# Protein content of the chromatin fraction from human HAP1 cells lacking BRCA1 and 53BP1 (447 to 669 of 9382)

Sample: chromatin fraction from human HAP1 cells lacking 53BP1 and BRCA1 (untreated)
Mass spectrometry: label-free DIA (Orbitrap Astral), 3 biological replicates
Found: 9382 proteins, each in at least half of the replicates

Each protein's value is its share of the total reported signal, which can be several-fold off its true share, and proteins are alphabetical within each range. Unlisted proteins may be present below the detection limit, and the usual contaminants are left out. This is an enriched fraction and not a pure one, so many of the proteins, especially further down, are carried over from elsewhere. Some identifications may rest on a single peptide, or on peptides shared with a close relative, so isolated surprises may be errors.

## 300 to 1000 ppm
gene	name	known_location
ACAA2	3-ketoacyl-CoA thiolase, mitochondrial	mitochondrion
ACO2	Aconitate hydratase, mitochondrial	mitochondrion
ACTN4/ACTN1	Alpha-actinin-4	nucleus and cytoplasm
AHSA1	Activator of 90 kDa heat shock protein ATPase homolog 1	cytoplasm and cytosol
AK3	GTP:AMP phosphotransferase AK3, mitochondrial	mitochondrion
ANXA2	Annexin A2	secreted and extracellular space
APEX1	DNA repair nuclease/redox regulator APEX1	nucleus and nucleolus
API5	Apoptosis inhibitor 5	nucleus and cytoplasm
ARF3/ARF1/ARF5	ADP-ribosylation factor 3	Golgi and cytoplasm
ARPC4	Actin-related protein 2/3 complex subunit 4	cytoplasm and cytoskeleton
ATIC	Bifunctional purine biosynthesis protein ATIC	cytoplasm and cytosol
ATP1B3	Sodium/potassium-transporting ATPase subunit beta-3	apical cell membrane and basolateral cell membrane
BASP1	Brain acid soluble protein 1	cell membrane and cell projection
BZW1/BZW2	eIF5-mimic protein 2	
BZW2	eIF5-mimic protein 1	cytoplasm
CAP2/CAP1	Adenylyl cyclase-associated protein 2	cell membrane
CBX5	Chromobox protein homolog 5	nucleus and chromosome
CNDP2	Cytosolic non-specific dipeptidase	cytoplasm
COPA	Coatomer subunit alpha	cytoplasm and Golgi
COX4I1	Cytochrome c oxidase subunit 4 isoform 1, mitochondrial	mitochondrion
CRNKL1	Crooked neck-like protein 1	nucleus
CTSB	Cathepsin B	lysosome and melanosome
CTTN	Src substrate cortactin	cytoplasm and cytoskeleton
DARS1	Aspartate--tRNA ligase, cytoplasmic	cytoplasm and cytosol
DDX17	Probable ATP-dependent RNA helicase DDX17	nucleus and nucleolus
DDX3X/DDX3Y	ATP-dependent RNA helicase DDX3X	cell membrane and nucleus
DHX15	ATP-dependent RNA helicase DHX15	nucleus and nucleolus
DLST	Dihydrolipoyllysine-residue succinyltransferase component of 2-oxoglutarate dehydrogenase complex, mitochondrial	mitochondrion and nucleus
DNAJA1	DnaJ homolog subfamily A member 1	membrane and cytoplasm
DNAJC8	DnaJ homolog subfamily C member 8	nucleus
EMD	Emerin	nucleus
EPB41L2/EPB41L3	Band 4.1-like protein 2	cytoplasm and cytoskeleton
ESD	S-formylglutathione hydrolase	cytoplasm and cytoplasmic vesicle
EWSR1	RNA-binding protein EWS	nucleus and cytoplasm
FKBP1A	Peptidyl-prolyl cis-trans isomerase FKBP1A	cytoplasm and cytosol
FUBP3	Far upstream element-binding protein 3	nucleus
GAR1	H/ACA ribonucleoprotein complex subunit 1	nucleus and nucleolus
GART	Trifunctional purine biosynthetic protein adenosine-3	
GLOD4	Glyoxalase domain-containing protein 4	mitochondrion
GMPS	GMP synthase [glutamine-hydrolyzing]	cytoplasm and cytosol
GNB1/GNB2/GNB4	Guanine nucleotide-binding protein G(I)/G(S)/G(T) subunit beta-1	
HACD3	Very-long-chain (3R)-3-hydroxyacyl-CoA dehydratase 3	endoplasmic reticulum
HADHA	Trifunctional enzyme subunit alpha, mitochondrial	mitochondrion
HCFC1	Host cell factor 1	cytoplasm and nucleus
HDGF	Hepatoma-derived growth factor	nucleus and cytoplasm
HK1/HKDC1	Hexokinase-1	mitochondrion and cytoplasm
HSPH1	Heat shock protein 105 kDa	cytoplasm
IDH1/IDH2	Isocitrate dehydrogenase [NADP] cytoplasmic	cytoplasm and cytosol
IGF2BP3/IGF2BP1	Insulin-like growth factor 2 mRNA-binding protein 3	nucleus and cytoplasm
LBR	Delta(14)-sterol reductase LBR	nucleus and endoplasmic reticulum
MAD2L1	Mitotic spindle assembly checkpoint protein MAD2A	nucleus and chromosome
MAP1LC3B2/MAP1LC3B/MAP1LC3A	Microtubule-associated protein 1 light chain 3 beta 2	cytoplasmic vesicle and autophagosome membrane
MAP4	Microtubule-associated protein 4	cytoplasm and cytoskeleton
MAPRE1	Microtubule-associated protein RP/EB family member 1	cytoplasm and cytoskeleton
MARS1	Methionine--tRNA ligase, cytoplasmic	cytoplasm and cytosol
MAT2A/MAT1A	S-adenosylmethionine synthase isoform type-2	
MCM4	DNA replication licensing factor MCM4	nucleus and chromosome
MKI67	Proliferation marker protein Ki-67	chromosome and nucleus
MTHFD1L	Monofunctional C1-tetrahydrofolate synthase, mitochondrial	mitochondrion
MYL12B/MYL12A	Myosin regulatory light chain 12B	
NARS1	Asparagine--tRNA ligase, cytoplasmic	cytoplasm
NOP2	28S rRNA (cytosine(4447)-C(5))-methyltransferase	nucleus and nucleolus
NOP58	Nucleolar protein 58	nucleus and nucleolus
OAT	Ornithine aminotransferase, mitochondrial	mitochondrion
OTUB1	Ubiquitin thioesterase OTUB1	cytoplasm
PDCD6IP	Programmed cell death 6-interacting protein	cytoplasm and cytosol
PDLIM1	PDZ and LIM domain protein 1	cytoplasm and cytoskeleton
PHB1	Prohibitin 1	mitochondrion and nucleus
PHB2	Prohibitin-2	mitochondrion and cytoplasm
PNN	Pinin	nucleus and cell junction
PNPT1	Polyribonucleotide nucleotidyltransferase 1, mitochondrial	cytoplasm and mitochondrion
POLR2C	DNA-directed RNA polymerase II subunit RPB3	nucleus
PPIF	Peptidyl-prolyl cis-trans isomerase F, mitochondrial	mitochondrion
PPP1CB	Serine/threonine-protein phosphatase PP1-beta catalytic subunit	cytoplasm and nucleus
PPP1CC/PPP1CA/PPP1CB	Serine/threonine-protein phosphatase PP1-gamma catalytic subunit	cytoplasm and nucleus
PPP2R1A	Serine/threonine-protein phosphatase 2A 65 kDa regulatory subunit A alpha isoform	cytoplasm and nucleus
PSMA3	Proteasome subunit alpha type-3	cytoplasm and nucleus
PSMA6	Proteasome subunit alpha type-6	cytoplasm and nucleus
PSMB6	Proteasome subunit beta type-6	cytoplasm and nucleus
PSMC4	26S proteasome regulatory subunit 6B	cytoplasm and nucleus
RAB2A/RAB2B	Ras-related protein Rab-2A	endoplasmic reticulum and melanosome
RAB7A	Ras-related protein Rab-7a	cytoplasmic vesicle and phagosome membrane
RAD23B	UV excision repair protein RAD23 homolog B	nucleus and cytoplasm
RBBP7	Histone-binding protein RBBP7	nucleus
RBM14	RNA-binding protein 14	nucleus and nucleolus
RCC1	Regulator of chromosome condensation	nucleus and chromosome
RNH1	Ribonuclease inhibitor	cytoplasm and nucleus
RPL22L1	Ribosomal protein eL22-like	
RPL9	Large ribosomal subunit protein uL6	cytoplasm
RPS19	Small ribosomal subunit protein eS19	cytoplasm and nucleus
RTCB	RNA-splicing ligase RtcB homolog	nucleus and cytoplasm
RUVBL2	RuvB-like 2	nucleus and nucleoplasm
SAP18	Histone deacetylase complex subunit SAP18	nucleus and cytoplasm
SAR1A/SAR1B	Small COPII coat GTPase SAR1A	endoplasmic reticulum and Golgi
SEPTIN2	Septin-2	cytoplasm and cytoskeleton
SEPTIN7	Septin-7	cytoplasm and chromosome
SEPTIN9	Septin-9	cytoplasm and cytoskeleton
SF3A2	Splicing factor 3A subunit 2	nucleus
SF3B6	Splicing factor 3B subunit 6	nucleus
SLIRP	SRA stem-loop-interacting RNA-binding protein, mitochondrial	mitochondrion and nucleus
SMC3	Structural maintenance of chromosomes protein 3	nucleus and chromosome
SMU1	WD40 repeat-containing protein SMU1	cytoplasm and nucleus
SNRPE	Small nuclear ribonucleoprotein E	cytoplasm and cytosol
SRRT	Serrate RNA effector molecule homolog	nucleus and nucleoplasm
SRSF6	Serine/arginine-rich splicing factor 6	nucleus
SSR4	Translocon-associated protein subunit delta	endoplasmic reticulum
TMEM97	Sigma intracellular receptor 2	rough endoplasmic reticulum membrane and nucleus
TOP1	DNA topoisomerase 1	nucleus and nucleolus
U2AF1	Splicing factor U2AF 35 kDa subunit	nucleus
U2AF2	Splicing factor U2AF 65 kDa subunit	nucleus
UGP2	UTP--glucose-1-phosphate uridylyltransferase	cytoplasm
VAPA	Vesicle-associated membrane protein-associated protein A	endoplasmic reticulum and cell membrane
VCL	Vinculin	cell membrane and cell junction
VPS35	Vacuolar protein sorting-associated protein 35	cytoplasm and membrane
WDR1	WD repeat-containing protein 1	cytoplasm and cytoskeleton
YWHAH	14-3-3 protein eta	

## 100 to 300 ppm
gene	protein	known_location
AARS1	Alanine--tRNA ligase, cytoplasmic	cytoplasm and nucleus
ACLY	ATP-citrate synthase	cytoplasm and cytosol
ADAR	Double-stranded RNA-specific adenosine deaminase	cytoplasm and nucleus
AKR1B1	Aldo-keto reductase family 1 member B1	cytoplasm
ANP32B	Acidic leucine-rich nuclear phosphoprotein 32 family member B	nucleus and cytoplasm
ATP5F1D	ATP synthase F(1) complex subunit delta, mitochondrial	mitochondrion
ATP6V1A	V-type proton ATPase catalytic subunit A	cytoplasm and cytosol
BLMH	Bleomycin hydrolase	cytoplasm and cytoplasmic granule
CAD	Multifunctional protein CAD	cytoplasm and nucleus
CAP1	Adenylyl cyclase-associated protein 1	cell membrane
CHLSN	Protein cholesin	secreted
CLIC4	Chloride intracellular channel protein 4	cytoplasm and cytoskeleton
CNPY2	Protein canopy homolog 2	endoplasmic reticulum
COPZ1	Coatomer subunit zeta-1	cytoplasm and Golgi
COX5A	Cytochrome c oxidase subunit 5A, mitochondrial	mitochondrion
CRMP1/DPYSL3/DPYSL2	Dihydropyrimidinase-related protein 1	cytoplasm and cytoskeleton
CSDE1	Cold shock domain-containing protein E1	cytoplasm and stress granule
CSNK2A1	Casein kinase II subunit alpha	nucleus
DKC1	H/ACA ribonucleoprotein complex subunit DKC1	nucleus and nucleolus
DUT	Deoxyuridine 5'-triphosphate nucleotidohydrolase, mitochondrial	nucleus and mitochondrion
DYNC1H1	Cytoplasmic dynein 1 heavy chain 1	cytoplasm and cytoskeleton
ECH1	Delta(3,5)-Delta(2,4)-dienoyl-CoA isomerase, mitochondrial	mitochondrion and peroxisome
ECHS1	Enoyl-CoA hydratase, mitochondrial	mitochondrion
EIF3C	Eukaryotic translation initiation factor 3 subunit C	cytoplasm
EIF3E	Eukaryotic translation initiation factor 3 subunit E	cytoplasm and nucleus
EIF3J	Eukaryotic translation initiation factor 3 subunit J	cytoplasm
EIF4H	Eukaryotic translation initiation factor 4H	cytoplasm and perinuclear region
FARSB	Phenylalanine--tRNA ligase beta subunit	cytoplasm
FLNB/FLNA/FLNC	Filamin-B	cytoplasm and cell cortex
GARS1	Glycine--tRNA ligase	cytoplasm and cell projection
GATD3	Glutamine amidotransferase-like class 1 domain-containing protein 3, mitochondrial	mitochondrion
GLO1	Lactoylglutathione lyase	
GLRX3	Glutaredoxin-3	cytoplasm and cytosol
GSR	Glutathione reductase, mitochondrial	mitochondrion and cytoplasm
GTF2I	General transcription factor II-I	cytoplasm and nucleus
HLA-A	HLA class I histocompatibility antigen, A alpha chain	cell membrane and endoplasmic reticulum
HNRNPA0	Heterogeneous nuclear ribonucleoprotein A0	nucleus
HNRNPUL1	Heterogeneous nuclear ribonucleoprotein U-like protein 1	nucleus
HPRT1	Hypoxanthine-guanine phosphoribosyltransferase	cytoplasm
HSPA4	Heat shock 70 kDa protein 4	cytoplasm
IARS1	Isoleucine--tRNA ligase, cytoplasmic	cytoplasm and cytosol
IDH3B	Isocitrate dehydrogenase [NAD] subunit beta, mitochondrial	mitochondrion
IPO5	Importin-5	cytoplasm and nucleus
IPO7	Importin-7	cytoplasm and nucleus
KPNA3	Importin subunit alpha-4	cytoplasm and nucleus
LMAN2	Vesicular integral-membrane protein VIP36	endoplasmic reticulum and Golgi
LONP1	Lon protease homolog, mitochondrial	mitochondrion
LRRC40	Leucine-rich repeat-containing protein 40	
LSM7	U6 snRNA-associated Sm-like protein LSm7	nucleus
MAGOH/MAGOHB	Protein mago nashi homolog	nucleus and cytoplasm
ME2	NAD-dependent malic enzyme, mitochondrial	mitochondrion
MESD	LRP chaperone MESD	endoplasmic reticulum
MTREX	Exosome RNA helicase MTR4	nucleus and nucleoplasm
MYBBP1A	Myb-binding protein 1A	cytoplasm and nucleus
NAA15	N-alpha-acetyltransferase 15, NatA auxiliary subunit	cytoplasm and nucleus
NAP1L4	Nucleosome assembly protein 1-like 4	nucleus and cytoplasm
NDUFA8	NADH dehydrogenase [ubiquinone] 1 alpha subcomplex subunit 8	mitochondrion
NEDD8	Ubiquitin-like protein NEDD8	nucleus
NSDHL	Sterol-4-alpha-carboxylate 3-dehydrogenase, decarboxylating	endoplasmic reticulum and lipid droplet
NUP155	Nuclear pore complex protein Nup155	nucleus and nuclear pore complex
NUP50	Nuclear pore complex protein Nup50	nucleus and nuclear pore complex
PFDN2	Prefoldin subunit 2	nucleus and cytoplasm
POLR2A	DNA-directed RNA polymerase II subunit RPB1	nucleus and cytoplasm
PPP1R14B	Protein phosphatase 1 regulatory subunit 14B	cytoplasm
PQBP1	Polyglutamine-binding protein 1	nucleus and cytoplasmic granule
PRMT5	Protein arginine N-methyltransferase 5	cytoplasm and nucleus
PRPS1	Ribose-phosphate pyrophosphokinase 1	
PRPS2/PRPS1	Ribose-phosphate pyrophosphokinase 2	
PSMA2	Proteasome subunit alpha type-2	cytoplasm and nucleus
PSMB2	Proteasome subunit beta type-2	cytoplasm and nucleus
PSMB3	Proteasome subunit beta type-3	cytoplasm and nucleus
PSMC3	26S proteasome regulatory subunit 6A	cytoplasm and nucleus
PSMC5/AFG2A	26S proteasome regulatory subunit 8	cytoplasm and nucleus
PSMD2	26S proteasome non-ATPase regulatory subunit 2	
PSMD3	26S proteasome non-ATPase regulatory subunit 3	
PYGL/PYGB/PYGM	Glycogen phosphorylase, liver form	cytoplasm and cytosol
RAB10	Ras-related protein Rab-10	cytoplasmic vesicle membrane and Golgi
RANGAP1	Ran GTPase-activating protein 1	cytoplasm and nucleus
RHOC/RHOA	Rho-related GTP-binding protein RhoC	cell membrane and cleavage furrow
RPA1	Replication protein A 70 kDa DNA-binding subunit	nucleus and pml body
RPN2	Dolichyl-diphosphooligosaccharide--protein glycosyltransferase subunit 2	endoplasmic reticulum
RPS27	Small ribosomal subunit protein eS27	cytoplasm and nucleus
RRP9	U3 small nucleolar RNA-interacting protein 2	nucleus and nucleolus
RTN3	Reticulon-3	endoplasmic reticulum and Golgi
RTN4	Reticulon-4	endoplasmic reticulum and cell membrane
SAFB2/SAFB	Scaffold attachment factor B2	cytoplasm and nucleus
SH3BGRL	Adapter SH3BGRL	cytoplasm and cytosol
SMARCA5/SMARCA1	SWI/SNF-related matrix-associated actin-dependent regulator of chromatin subfamily A member 5	nucleus and chromosome
SPCS2	Signal peptidase complex subunit 2	endoplasmic reticulum
SPTAN1	Spectrin alpha chain, non-erythrocytic 1	cytoplasm and cytoskeleton
STMN2	Stathmin-2	cytoplasm and perinuclear region
TAGLN2	Transgelin-2	
TARS3/TARS1	Threonine--tRNA ligase 2, cytoplasmic	cytoplasm and nucleus
TCOF1	Treacle protein	nucleus and nucleolus
TPT1	Translationally-controlled tumor protein	cytoplasm
TUBB2A/TUBB2B	Tubulin beta-2A chain	cytoplasm and cytoskeleton
TUBB3/TUBB6	Tubulin beta-3 chain	cytoplasm and cytoskeleton
TXNDC17	Thioredoxin domain-containing protein 17	cytoplasm
TXNL1	Thioredoxin-like protein 1	cytoplasm and nucleus
TYMS	Thymidylate synthase	nucleus and cytoplasm
UBA2	SUMO-activating enzyme subunit 2	cytoplasm and nucleus
UBQLN4/UBQLN1	Ubiquilin-4	nucleus and cytoplasm
USP14	Ubiquitin carboxyl-terminal hydrolase 14	cytoplasm and cell membrane
VPS26A	Vacuolar protein sorting-associated protein 26A	cytoplasm and endosome membrane
WDR77	Methylosome protein WDR77	nucleus and cytoplasm
XPO1	Exportin-1	cytoplasm and nucleus
YARS1	Tyrosine--tRNA ligase, cytoplasmic	cytoplasm and nucleus